## Afap1l2 – Actin filament-associated protein 1-like 2, Mus musculus

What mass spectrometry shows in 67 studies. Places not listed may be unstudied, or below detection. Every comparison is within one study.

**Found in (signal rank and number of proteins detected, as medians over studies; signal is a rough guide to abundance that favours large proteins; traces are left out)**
  podocytes [rank 770 of 7400 (1 study)]
  mesangial cells [rank 680 of 3500 (1 study)]
  glomerular endothelial cells [rank 1200 of 4000 (1 study)]
  late 1-cell embryo [rank 1500 of 5200 (2 studies, 1400 to 1500)]
  MII oocytes [rank 1600 of 5200 (2 studies, 1500 to 1600)]
  kidney glomerulus [rank 2200 of 8800 (1 study)]
  late 2-cell embryo [rank 1700 of 5200 (2 studies, 1600 to 1800)]
  glomeruli [rank 2500 of 9700 (1 study)]
  sciatic nerve [rank 1900 of 5500 (6 studies, 680 to 3400)]
  1-cell embryo [rank 1300 of 2500 (1 study)]
  brain endothelial cells [rank 2000 of 5500 (3 studies, 1200 to 3600)]
  cortical astrocytes [rank 2500 of 6500 (1 study)]
  forebrain [rank 2700 of 7600 (1 study)]
  mIMCD-3 cells [rank 2300 of 5100 (2 studies, 1800 to 2700)]
  B16-F10 cells [rank 2800 of 7400 (1 study)]
  dorsal root ganglion [rank 3000 of 7900 (3 studies, 2500 to 4200)]
  glomerulus [rank 2900 of 6300 (3 studies, 1600 to 2900)]
  MEF cells [rank 2700 of 5100 (1 study)]
  cortical GFP-negative cells [rank 2600 of 4700 (1 study)]
  neural stem cells [rank 2500 of 4000 (1 study)]
  cortical cultures [rank 2600 of 4200 (1 study)]
  NCU10K cells [rank 2400 of 3600 (1 study)]
  kidney [rank 3700 of 8100 (4 studies, 2500 to 5500)]
  cerebellum [rank 3300 of 6300 (2 studies, 3200 to 3500)]
  cortico-hippocampal neurons [rank 2700 of 4000 (1 study)]
  lung [rank 3800 of 7500 (6 studies, 2600 to 5300)]
  LM3 cells [rank 3300 of 5800 (1 study)]
  spleen [rank 4100 of 8100 (5 studies, 2300 to 5300)]
  liver [rank 4100 of 7500 (4 studies, 2000 to 5500)]
  embryonic fibroblasts [rank 4100 of 6900 (3 studies, 3800 to 4300)]
  brain [rank 4800 of 9400 (3 studies, 1200 to 6300)]
  ovary [rank 4200 of 6900 (2 studies, 3500 to 5000)]
  CD8+ T cells [rank 5300 of 7700 (1 study)]
  colon [rank 5800 of 8800 (1 study)]
  visceral adipose tissue [rank 5900 of 8700 (1 study)]
  subcutaneous adipose tissue [rank 5900 of 8700 (1 study)]

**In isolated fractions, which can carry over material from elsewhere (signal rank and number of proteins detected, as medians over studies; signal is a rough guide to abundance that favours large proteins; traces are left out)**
  astrocytes, culture medium [rank 900 of 3400 (1 study)]
  brain microvessels, microvascular fragments [rank 2600 of 9100 (1 study)]

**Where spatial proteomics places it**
  cytoplasm [liver]

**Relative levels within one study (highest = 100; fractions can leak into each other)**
  mesangial cells 100, glomerular endothelial cells 39
  late 1-cell embryo 100, MII oocytes 90, late 2-cell embryo 78, 4-cell embryo 66, down to blastocyst 10
  kidney 100, brain 57, liver 43
  sciatic nerve 100, dorsal root ganglion 20, paw skin 11
  cerebellum 100, olfactory bulb 37, septum 29, hippocampus 24, down to striatum 19

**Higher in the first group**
  membrane fraction of bone marrow cells from INR leukemic mice co-cultured with bone marrow endothelial cells; Compound 27 Elovl1 inhibitor (7 days) vs vehicle: 2.4× (n=3)
  C2C12 mouse myoblast cells; Zbed6 knockout vs wild type: 1.8×
  cultured mouse cells with wild-type ZNG1; Beng50 vs untreated, wild-type cells: 1.8× (n=4)
  cultured mouse cells with mutant ZNG1 vs cultured mouse cells with wild-type ZNG1; ZNG1 mutant vs wild type, both with Beng50: 1.6× (n=4)
  mouse kidney medullary (KM) cells; ethanol vs untreated, in Bbs4 knockout cells: quantified only in Bbs4 KO EtOH (n=3)

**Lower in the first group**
  cultured early preimplantation embryos of mice; cycloheximide (12 h) vs untreated (12 h): 2.4× (n=2)
  kidney of C57BL/6J mice; 4 weeks vs 1 week of age: 2.6× (n=10)
  mouse embryonic fibroblast (MEF) cells; osmotic stress (sucrose 450 mosm/L, 24 h) vs control medium, both mock transfected: 1.9× (n=5)
  mouse embryonic fibroblast (MEF) cells; osmotic stress (sucrose 450 mosm/L, 24 h) vs control medium, both Bpgm knockdown: 2.2× (n=5)
  mouse oocytes and preimplantation embryos; morula vs 8-cell embryo: 1.5× (n=3)

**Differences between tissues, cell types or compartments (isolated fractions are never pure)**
  Mus musculus; isolated brain endothelial cells vs full brain tissue: 29× higher (n=4)
  Mus musculus; cerebellum vs frontal cortex: 4.3× higher (n=8)
  Mus musculus; dorsal spinal cord vs dorsal root ganglia: quantified only in DRG (n=6)
  Mus musculus; kidney vs brain: 1.7× higher (n=2)
  Mus musculus; liver vs brain: 1.3× lower (n=2)
  Mus musculus; mesangial cells vs endothelial cells: 2.4× higher (n=5)
  Mus musculus; podocytes vs endothelial cells: quantified only in endothelial (n=5)

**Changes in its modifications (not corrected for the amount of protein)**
  S213 phosphorylation (Q5DTU0): mouse 3T3-L1 adipocytes differentiated in culture; chronic insulin vs untreated, both insulin-stimulated: 1.8× higher (n=4)
  S213 phosphorylation (Q5DTU0): mouse 3T3-L1 adipocytes differentiated in culture; dexamethasone vs untreated, both insulin-stimulated: 4.5× lower (n=4)
  S213 phosphorylation (Q5DTU0): mouse 3T3-L1 adipocytes differentiated in culture; TNF vs untreated, both insulin-stimulated: 2.2× higher (n=4)
  S213 phosphorylation (Q5DTU0): mouse 3T3-L1 adipocytes differentiated in culture; dexamethasone vs untreated, both unstimulated: 3.6× lower (n=4)
  S213 phosphorylation (Q5DTU0): mouse 3T3-L1 adipocytes differentiated in culture; TNF vs untreated, both unstimulated: 2.2× higher (n=4)
  S344 phosphorylation (Q5DTU0): mouse 3T3-L1 adipocytes differentiated in culture; dexamethasone vs untreated, both insulin-stimulated: 1.9× lower (n=4)
  S344 phosphorylation (Q5DTU0): mouse 3T3-L1 adipocytes differentiated in culture; dexamethasone vs untreated, both unstimulated: 1.6× lower (n=4)
  S414 phosphorylation (Q5DTU0): mouse NMuMG mammary epithelial cells stably expressing the indicated construct; Fgfr2 lacking exon 18 overexpression vs GFP: 8× lower (n=4)
  S414 phosphorylation (Q5DTU0): mouse NMuMG mammary epithelial cells stably expressing the indicated construct; Fgfr2 lacking exon 18 vs full-length Fgfr2: 5.8× lower (n=4)
  S484 phosphorylation (Q5DTU0): mouse 3T3-L1 adipocytes differentiated in culture; insulin (100 nM, 10 min) vs no insulin, in TNF-treated cells: 2.1× lower (n=4)
  S484 phosphorylation (Q5DTU0): mouse 3T3-L1 adipocytes differentiated in culture; TNF vs untreated, both unstimulated: 1.9× higher (n=4)
  S589 phosphorylation (Q5DTU0): mouse 3T3-L1 adipocytes differentiated in culture; dexamethasone vs untreated, both insulin-stimulated: 2× lower (n=4)
  S645 phosphorylation (Q5DTU0): mouse 3T3-L1 adipocytes differentiated in culture; dexamethasone vs untreated, both insulin-stimulated: 2.9× lower (n=4)
  S645 phosphorylation (Q5DTU0): mouse 3T3-L1 adipocytes differentiated in culture; TNF vs untreated, both insulin-stimulated: 2.1× higher (n=4)
  S645 phosphorylation (Q5DTU0): mouse 3T3-L1 adipocytes differentiated in culture; dexamethasone vs untreated, both unstimulated: 2.9× lower (n=4)
  S645 phosphorylation (Q5DTU0): mouse 3T3-L1 adipocytes differentiated in culture; TNF vs untreated, both unstimulated: 2.5× higher (n=4)
  T345 phosphorylation (Q5DTU0): quiescent primary lung fibroblasts from mice, grown to confluence in culture; 450 mOsm/l medium vs 350 mOsm/l control, both at 37 °C: 1.3× higher (n=2)
  Y124 phosphotyrosine (Q5DTU0): mouse NMuMG mammary epithelial cells stably expressing the indicated construct; Fgfr2 lacking exon 18 vs full-length Fgfr2: quantified only in Fgfr2-FL (n=3)
  Y301 phosphotyrosine (Q5DTU0): mouse NMuMG mammary epithelial cells stably expressing the indicated construct; Fgfr2 lacking exon 18 vs full-length Fgfr2: quantified only in Fgfr2-FL (n=3)
  Y383 phosphotyrosine (Q5DTU0): mouse NMuMG mammary epithelial cells stably expressing the indicated construct; Fgfr2 lacking exon 18 vs full-length Fgfr2: 130× lower (n=3)
  Y413 phosphorylation (Q5DTU0): liver of mice; partial hepatectomy vs control: 1.6× higher (n=7)
  Y459 phosphotyrosine (Q5DTU0): mouse NMuMG mammary epithelial cells stably expressing the indicated construct; Fgfr2 lacking exon 18 vs full-length Fgfr2: quantified only in Fgfr2-FL (n=3)
  Y54 phosphotyrosine (Q5DTU0): mouse NMuMG mammary epithelial cells stably expressing the indicated construct; Fgfr2 lacking exon 18 vs full-length Fgfr2: quantified only in Fgfr2-FL (n=3)
  Y56 phosphotyrosine (Q5DTU0): mouse NMuMG mammary epithelial cells stably expressing the indicated construct; Fgfr2 lacking exon 18 vs full-length Fgfr2: quantified only in Fgfr2-FL (n=3)